== FA 34:0 ==

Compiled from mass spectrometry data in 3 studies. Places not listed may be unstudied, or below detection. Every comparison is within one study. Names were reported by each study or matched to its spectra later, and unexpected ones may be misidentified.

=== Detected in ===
- feces (Homo sapiens)	1 study
- leaf (Lactuca sativa)	1 study
- adrenal gland (Mus musculus)	1 study
- ear skin (Mus musculus)	1 study
- feces (Mus musculus)	1 study
- leaf (Ocimum basilicum)	1 study